Proteome of untreated human C1R B-lymphoblastoid cells expressing HLA-B*57:01 (rows 1–280 of 2240)

C1R is a human B-lymphoblastoid cell line with very low levels of its own HLA-A and HLA-B molecules. It is widely used as a host for transfected HLA class I genes, here HLA-B*57:01, which is kept under selection with geneticin. These untreated cells were lysed whole in SDS and their tryptic digests profiled by label-free mass spectrometry. They serve as the baseline for studying how the antiretroviral drug abacavir alters peptide presentation by HLA-B*57:01.

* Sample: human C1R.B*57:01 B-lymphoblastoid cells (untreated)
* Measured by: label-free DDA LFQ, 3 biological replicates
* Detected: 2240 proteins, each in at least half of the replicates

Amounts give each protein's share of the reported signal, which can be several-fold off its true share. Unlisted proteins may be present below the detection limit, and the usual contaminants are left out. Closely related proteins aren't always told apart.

1. Actin, cytoplasmic 1 (ACTB)	6.9%
2. Glyceraldehyde-3-phosphate dehydrogenase (GAPDH)	2.6%
3. Heat shock protein HSP 90-beta (HSP90AB1)	2.5%
4. Elongation factor 1-alpha 1 (EEF1A1/EEF1A1P5)	2.4%
5. Histone H4 (H4C1)	2.1%
6. Histone H2A type 1-J (H2AC14/H2AC12/H2AJ/…)	2%
7. Alpha-enolase (ENO1)	2%
8. Histone H2B type 2-E (H2BC21/H2BC3/H2BC17/…)	1.8%
9. Heat shock cognate 71 kDa protein (HSPA8)	1.7%
10. Histone H3.1 (H3C1/H3C15/H3-4/…)	1.5%
11. Plastin-2 (LCP1)	1.2%
12. Peptidyl-prolyl cis-trans isomerase A (PPIA)	1.2%
13. Exportin-2 (CSE1L)	1.1%
14. Elongation factor 2 (EEF2)	1.1%
15. 60 kDa heat shock protein, mitochondrial (HSPD1)	1.1%
16. Pyruvate kinase PKM (PKM)	0.98%
17. Tubulin alpha-1B chain (TUBA1B)	0.78%
18. Fructose-bisphosphate aldolase A (ALDOA)	0.77%
19. L-lactate dehydrogenase B chain (LDHB)	0.76%
20. Peroxiredoxin-1 (PRDX1)	0.75%
21. Nucleolin (NCL)	0.7%
22. Phosphoglycerate kinase 1 (PGK1)	0.69%
23. Cofilin-1 (CFL1)	0.65%
24. Triosephosphate isomerase (TPI1)	0.55%
25. Tubulin beta-4B chain (TUBB4B)	0.54%
26. Histone H2B type 1-L (H2BC13/H2BC14/H2BC15/…)	0.53%
27. Histone H1.2 (H1-2)	0.49%
28. Nucleophosmin (NPM1)	0.44%
29. Myosin-9 (MYH9)	0.43%
30. Heat shock protein HSP 90-alpha (HSP90AA1)	0.42%
31. Heterogeneous nuclear ribonucleoproteins A2/B1 (HNRNPA2B1)	0.39%
32. L-lactate dehydrogenase A chain (LDHA)	0.39%
33. Ubiquitin-ribosomal protein eS31 fusion protein (RPS27A/UBA52/UBB/…)	0.39%
34. Talin-1 (TLN1)	0.39%
35. Endoplasmic reticulum chaperone BiP (HSPA5)	0.38%
36. ATP synthase F(1) complex subunit beta, mitochondrial (ATP5F1B)	0.38%
37. Endoplasmin (HSP90B1)	0.37%
38. ATP synthase F(1) complex subunit alpha, mitochondrial (ATP5F1A)	0.36%
39. Heterogeneous nuclear ribonucleoprotein K (HNRNPK)	0.36%
40. Profilin-1 (PFN1)	0.35%
41. Moesin (MSN)	0.34%
42. Nucleoside diphosphate kinase B (NME2/NME2P1)	0.33%
43. Heterogeneous nuclear ribonucleoprotein A1 (HNRNPA1/HNRNPA1L2)	0.32%
44. T-complex protein 1 subunit theta (CCT8)	0.32%
45. Fatty acid synthase (FASN)	0.31%
46. Malate dehydrogenase, mitochondrial (MDH2)	0.31%
47. 14-3-3 protein zeta/delta (YWHAZ)	0.31%
48. 10 kDa heat shock protein, mitochondrial (HSPE1)	0.3%
49. GTP-binding nuclear protein Ran (RAN)	0.29%
50. T-complex protein 1 subunit gamma (CCT3)	0.28%
51. Stress-70 protein, mitochondrial (HSPA9)	0.28%
52. Protein disulfide-isomerase A3 (PDIA3)	0.28%
53. Probable ATP-dependent RNA helicase DDX5 (DDX5)	0.27%
54. Heterogeneous nuclear ribonucleoprotein U (HNRNPU)	0.26%
55. T-complex protein 1 subunit eta (CCT7)	0.25%
56. Phosphoglycerate mutase 1 (PGAM1)	0.25%
57. Heterogeneous nuclear ribonucleoprotein M (HNRNPM)	0.24%
58. Transitional endoplasmic reticulum ATPase (VCP)	0.24%
59. T-complex protein 1 subunit zeta (CCT6A)	0.24%
60. T-complex protein 1 subunit beta (CCT2)	0.24%
61. T-complex protein 1 subunit epsilon (CCT5)	0.23%
62. Eukaryotic initiation factor 4A-I (EIF4A1)	0.23%
63. T-complex protein 1 subunit delta (CCT4)	0.23%
64. X-ray repair cross-complementing protein 6 (XRCC6)	0.23%
65. Histone H1.5 (H1-5)	0.22%
66. Coronin-1A (CORO1A)	0.22%
67. Clathrin heavy chain 1 (CLTC)	0.22%
68. Large ribosomal subunit protein uL4 (RPL4)	0.22%
69. Small ribosomal subunit protein eS1 (RPS3A)	0.22%
70. Non-selective voltage-gated ion channel VDAC1 (VDAC1)	0.21%
71. Heterogeneous nuclear ribonucleoprotein H (HNRNPH1)	0.21%
72. T-complex protein 1 subunit alpha (TCP1)	0.2%
73. Small ribosomal subunit protein RACK1 (RACK1)	0.2%
74. High mobility group protein B1 (HMGB1/HMGB1P1)	0.2%
75. Transgelin-2 (TAGLN2)	0.2%
76. Poly [ADP-ribose] polymerase 1 (PARP1)	0.2%
77. Small ribosomal subunit protein uS3 (RPS3)	0.19%
78. Polyadenylate-binding protein 1 (PABPC1/PABPC3)	0.19%
79. ADP/ATP translocase 3 (SLC25A6)	0.19%
80. Small ribosomal subunit protein eS12 (RPS12)	0.19%
81. Malate dehydrogenase, cytoplasmic (MDH1)	0.19%
82. Ubiquitin-like modifier-activating enzyme 1 (UBA1)	0.19%
83. Small ribosomal subunit protein uS2 (RPSA)	0.19%
84. Annexin A2 (ANXA2/ANXA2P2)	0.18%
85. Heat shock 70 kDa protein 4 (HSPA4)	0.18%
86. ATP-citrate synthase (ACLY)	0.18%
87. Tubulin beta chain (TUBB)	0.18%
88. Heterogeneous nuclear ribonucleoproteins C1/C2 (HNRNPC/HNRNPCL4/HNRNPCL1/…)	0.18%
89. Poly(rC)-binding protein 1 (PCBP1)	0.18%
90. Heterogeneous nuclear ribonucleoprotein Q (SYNCRIP)	0.18%
91. ATP-dependent RNA helicase A (DHX9)	0.18%
92. Large ribosomal subunit protein eL8 (RPL7A)	0.18%
93. Glucose-6-phosphate isomerase (GPI)	0.17%
94. Heat shock protein 105 kDa (HSPH1)	0.17%
95. Calmodulin (CALM1)	0.17%
96. Large ribosomal subunit protein P2 (RPLP2)	0.17%
97. HLA class II histocompatibility antigen, DRB1 beta chain (HLA-DRB1)	0.17%
98. PDZ and LIM domain protein 1 (PDLIM1)	0.17%
99. Rab GDP dissociation inhibitor beta (GDI2)	0.17%
100. Small ribosomal subunit protein uS4 (RPS9)	0.17%
101. Heterogeneous nuclear ribonucleoprotein D0 (HNRNPD)	0.17%
102. Splicing factor, proline- and glutamine-rich (SFPQ)	0.16%
103. Annexin A6 (ANXA6)	0.16%
104. Macrophage migration inhibitory factor (MIF)	0.16%
105. Small ribosomal subunit protein eS8 (RPS8)	0.16%
106. Bifunctional purine biosynthesis protein ATIC (ATIC)	0.16%
107. Proliferating cell nuclear antigen (PCNA)	0.16%
108. Small ribosomal subunit protein eS4, X isoform (RPS4X)	0.16%
109. Large ribosomal subunit protein uL10 (RPLP0/RPLP0P6)	0.16%
110. Proliferation-associated protein 2G4 (PA2G4)	0.15%
111. Spectrin alpha chain, non-erythrocytic 1 (SPTAN1)	0.15%
112. Bifunctional phosphoribosylaminoimidazole carboxylase/phosphoribosylaminoimidazole succinocarboxamide synthetase (PAICS)	0.15%
113. Aldehyde dehydrogenase 1A1 (ALDH1A1)	0.15%
114. Staphylococcal nuclease domain-containing protein 1 (SND1)	0.15%
115. Thioredoxin (TXN)	0.14%
116. Small ribosomal subunit protein uS5 (RPS2)	0.14%
117. Large ribosomal subunit protein uL30 (RPL7)	0.14%
118. Nucleolar RNA helicase 2 (DDX21)	0.14%
119. DNA topoisomerase 2-alpha (TOP2A)	0.14%
120. Leucine-rich PPR motif-containing protein, mitochondrial (LRPPRC)	0.14%
121. X-ray repair cross-complementing protein 5 (XRCC5)	0.14%
122. Large ribosomal subunit protein uL11 (RPL12)	0.13%
123. Large ribosomal subunit protein uL3 (RPL3)	0.13%
124. Adenosylhomocysteinase (AHCY)	0.13%
125. Protein disulfide-isomerase (P4HB)	0.13%
126. Large ribosomal subunit protein eL18 (RPL18)	0.13%
127. Interleukin enhancer-binding factor 3 (ILF3)	0.13%
128. Spectrin beta chain, non-erythrocytic 1 (SPTBN1)	0.13%
129. Elongation factor Tu, mitochondrial (TUFM)	0.13%
130. Peroxiredoxin-6 (PRDX6)	0.13%
131. Small ribosomal subunit protein uS15 (RPS13)	0.13%
132. Parkinson disease protein 7 (PARK7)	0.13%
133. Nucleosome assembly protein 1-like 1 (NAP1L1)	0.13%
134. Importin subunit beta-1 (KPNB1)	0.12%
135. Matrin-3 (MATR3)	0.12%
136. Elongation factor 1-delta (EEF1D)	0.12%
137. Large ribosomal subunit protein uL18 (RPL5)	0.12%
138. HLA class II histocompatibility antigen, DR alpha chain (HLA-DRA)	0.12%
139. Calnexin (CANX)	0.12%
140. Large ribosomal subunit protein eL13 (RPL13)	0.12%
141. Alanine--tRNA ligase, cytoplasmic (AARS1)	0.12%
142. Hypoxia up-regulated protein 1 (HYOU1)	0.12%
143. Large ribosomal subunit protein eL14 (RPL14)	0.12%
144. Prohibitin 1 (PHB1)	0.12%
145. Small ribosomal subunit protein eS25 (RPS25)	0.12%
146. Ubiquitin carboxyl-terminal hydrolase isozyme L1 (UCHL1)	0.12%
147. Sodium/potassium-transporting ATPase subunit alpha-1 (ATP1A1)	0.12%
148. Heterogeneous nuclear ribonucleoprotein L (HNRNPL)	0.11%
149. Bifunctional glutamate/proline--tRNA ligase (EPRS1)	0.11%
150. Large ribosomal subunit protein eL6 (RPL6)	0.11%
151. Elongation factor 1-gamma (EEF1G)	0.11%
152. Large ribosomal subunit protein uL2 (RPL8)	0.11%
153. Small ribosomal subunit protein uS13 (RPS18)	0.11%
154. Lamin-B1 (LMNB1)	0.11%
155. Non-POU domain-containing octamer-binding protein (NONO)	0.11%
156. Eukaryotic translation initiation factor 5A-1 (EIF5A/EIF5AL1/EIF5A2)	0.11%
157. Prosaposin (PSAP)	0.11%
158. Alpha-actinin-4 (ACTN4)	0.11%
159. Non-selective voltage-gated ion channel VDAC2 (VDAC2)	0.11%
160. ATP-dependent RNA helicase DDX39A (DDX39A)	0.11%
161. 6-phosphogluconate dehydrogenase, decarboxylating (PGD)	0.11%
162. Calreticulin (CALR)	0.11%
163. Protein disulfide-isomerase A6 (PDIA6)	0.1%
164. Heterogeneous nuclear ribonucleoprotein A3 (HNRNPA3)	0.1%
165. Large ribosomal subunit protein uL1 (RPL10A)	0.1%
166. Serine/arginine-rich splicing factor 1 (SRSF1)	0.1%
167. Phosphatidylethanolamine-binding protein 1 (PEBP1)	0.1%
168. DNA replication licensing factor MCM3 (MCM3)	0.1%
169. Adenylyl cyclase-associated protein 1 (CAP1)	0.1%
170. Aspartate--tRNA ligase, cytoplasmic (DARS1)	0.1%
171. Ezrin (EZR)	0.1%
172. Polypyrimidine tract-binding protein 1 (PTBP1)	0.1%
173. Small ribosomal subunit protein uS17 (RPS11)	0.098%
174. Eukaryotic translation initiation factor 4 gamma 1 (EIF4G1)	0.097%
175. Fructose-bisphosphate aldolase C (ALDOC)	0.097%
176. Large ribosomal subunit protein uL14 (RPL23)	0.097%
177. Cytosol aminopeptidase (LAP3)	0.096%
178. Protein SET (SET/SETSIP)	0.096%
179. Prothymosin alpha (PTMA)	0.095%
180. Small ribosomal subunit protein eS6 (RPS6)	0.095%
181. Peptidyl-prolyl cis-trans isomerase B (PPIB)	0.094%
182. Protein disulfide-isomerase A4 (PDIA4)	0.094%
183. Ras GTPase-activating-like protein IQGAP1 (IQGAP1)	0.094%
184. Thymosin beta-4 (TMSB4X)	0.093%
185. Large ribosomal subunit protein uL23 (RPL23A)	0.093%
186. DNA-dependent protein kinase catalytic subunit (PRKDC)	0.093%
187. Trifunctional purine biosynthetic protein adenosine-3 (GART)	0.093%
188. Small ribosomal subunit protein uS7 (RPS5)	0.092%
189. Threonine--tRNA ligase 1, cytoplasmic (TARS1)	0.092%
190. 14-3-3 protein epsilon (YWHAE)	0.092%
191. Prostaglandin E synthase 3 (PTGES3)	0.092%
192. Lamina-associated polypeptide 2, isoform alpha (TMPO)	0.092%
193. C-1-tetrahydrofolate synthase, cytoplasmic (MTHFD1)	0.091%
194. Calcyclin-binding protein (CACYBP)	0.091%
195. Rho GDP-dissociation inhibitor 1 (ARHGDIA)	0.091%
196. Prohibitin-2 (PHB2)	0.09%
197. Tyrosine-protein phosphatase non-receptor type 6 (PTPN6)	0.09%
198. Small ribosomal subunit protein eS7 (RPS7)	0.09%
199. Tyrosine--tRNA ligase, cytoplasmic (YARS1)	0.089%
200. Eukaryotic translation initiation factor 3 subunit A (EIF3A)	0.089%
201. Small ribosomal subunit protein uS9 (RPS16)	0.088%
202. RuvB-like 1 (RUVBL1)	0.088%
203. Transketolase (TKT)	0.087%
204. Ran-specific GTPase-activating protein (RANBP1)	0.086%
205. Elongation factor 1-beta (EEF1B2)	0.085%
206. Dolichyl-diphosphooligosaccharide--protein glycosyltransferase subunit 1 (RPN1)	0.085%
207. Eukaryotic initiation factor 4A-III (EIF4A3)	0.083%
208. ADP/ATP translocase 2 (SLC25A5)	0.083%
209. DNA topoisomerase 1 (TOP1)	0.083%
210. Large ribosomal subunit protein uL13 (RPL13A)	0.083%
211. Serine hydroxymethyltransferase, mitochondrial (SHMT2)	0.083%
212. ATP-dependent RNA helicase DDX3X (DDX3X/DDX3Y)	0.082%
213. Far upstream element-binding protein 2 (KHSRP)	0.082%
214. Aspartate aminotransferase, mitochondrial (GOT2)	0.081%
215. Large ribosomal subunit protein eL27 (RPL27)	0.081%
216. Nascent polypeptide-associated complex subunit alpha (NACA)	0.081%
217. Y-box-binding protein 1 (YBX1)	0.081%
218. RuvB-like 2 (RUVBL2)	0.08%
219. Actin-related protein 3 (ACTR3)	0.08%
220. Stress-induced-phosphoprotein 1 (STIP1)	0.08%
221. Annexin A5 (ANXA5)	0.079%
222. Heterogeneous nuclear ribonucleoprotein F (HNRNPF)	0.079%
223. Myosin light polypeptide 6 (MYL6)	0.078%
224. Transcription intermediary factor 1-beta (TRIM28)	0.078%
225. Glutathione S-transferase P (GSTP1)	0.078%
226. Aconitate hydratase, mitochondrial (ACO2)	0.078%
227. ATP-dependent 6-phosphofructokinase, platelet type (PFKP)	0.078%
228. 14-3-3 protein beta/alpha (YWHAB)	0.078%
229. Signal recognition particle subunit SRP72 (SRP72)	0.078%
230. WD repeat-containing protein 1 (WDR1)	0.077%
231. Acidic leucine-rich nuclear phosphoprotein 32 family member A (ANP32A)	0.077%
232. Hsc70-interacting protein (ST13/ST13P5/ST13P4)	0.077%
233. Hydroxymethylglutaryl-CoA synthase, cytoplasmic (HMGCS1)	0.077%
234. Ras-related C3 botulinum toxin substrate 2 (RAC2)	0.076%
235. Lysine--tRNA ligase (KARS1)	0.076%
236. Cytoplasmic dynein 1 heavy chain 1 (DYNC1H1)	0.076%
237. Large ribosomal subunit protein P1 (RPLP1)	0.076%
238. Large ribosomal subunit protein uL5 (RPL11)	0.075%
239. Interleukin enhancer-binding factor 2 (ILF2)	0.075%
240. Fatty acid-binding protein 5 (FABP5)	0.075%
241. Small nuclear ribonucleoprotein Sm D2 (SNRPD2)	0.074%
242. Nuclear autoantigenic sperm protein (NASP)	0.074%
243. SERPINE1 mRNA-binding protein 1 (SERBP1)	0.074%
244. Small ribosomal subunit protein uS11 (RPS14)	0.073%
245. Small ribosomal subunit protein eS17 (RPS17)	0.071%
246. Large ribosomal subunit protein uL15 (RPL27A)	0.071%
247. Small nuclear ribonucleoprotein Sm D1 (SNRPD1)	0.071%
248. Large ribosomal subunit protein eL24 (RPL24)	0.071%
249. Transferrin receptor protein 1 (TFRC)	0.07%
250. ATP-binding cassette sub-family E member 1 (ABCE1)	0.07%
251. Small ribosomal subunit protein eS19 (RPS19)	0.069%
252. Deoxyuridine 5'-triphosphate nucleotidohydrolase, mitochondrial (DUT)	0.069%
253. Citrate synthase, mitochondrial (CS)	0.069%
254. Large ribosomal subunit protein eL22 (RPL22)	0.068%
255. Protein RCC2 (RCC2)	0.067%
256. 14-3-3 protein theta (YWHAQ)	0.067%
257. Tubulin-specific chaperone A (TBCA)	0.067%
258. Large ribosomal subunit protein eL30 (RPL30)	0.067%
259. Arginine--tRNA ligase, cytoplasmic (RARS1)	0.067%
260. DNA replication licensing factor MCM2 (MCM2)	0.067%
261. Large ribosomal subunit protein uL16 (RPL10)	0.066%
262. Septin-2 (SEPTIN2)	0.066%
263. Cullin-associated NEDD8-dissociated protein 1 (CAND1)	0.066%
264. Ubiquitin-conjugating enzyme E2 N (UBE2N/UBE2NL)	0.065%
265. MICOS complex subunit MIC60 (IMMT)	0.065%
266. Heat shock protein 75 kDa, mitochondrial (TRAP1)	0.065%
267. Large ribosomal subunit protein eL15 (RPL15)	0.064%
268. DNA replication licensing factor MCM6 (MCM6)	0.064%
269. ADP-ribosylation factor 1 (ARF1/ARF3)	0.064%
270. Nicotinamide phosphoribosyltransferase (NAMPT)	0.064%
271. Protein SGT1 homolog (SUGT1)	0.063%
272. Pre-mRNA-processing-splicing factor 8 (PRPF8)	0.063%
273. Heterogeneous nuclear ribonucleoprotein R (HNRNPR)	0.063%
274. Chromobox protein homolog 3 (CBX3)	0.063%
275. Small ribosomal subunit protein uS10 (RPS20)	0.062%
276. Proteasome activator complex subunit 1 (PSME1)	0.062%
277. Phenylalanine--tRNA ligase beta subunit (FARSB)	0.062%
278. Histone-binding protein RBBP7 (RBBP7)	0.062%
279. Peroxiredoxin-2 (PRDX2)	0.061%
280. HLA class I histocompatibility antigen, B alpha chain (HLA-B)	0.061%

The top of the list is typical of a fast-growing cultured cell: actin, glycolytic enzymes, core histones, chaperones and translation factors. Plastin-2 (LCP1), a leukocyte-restricted actin-bundling protein, ranks among the most abundant proteins, consistent with the haematopoietic origin of the line.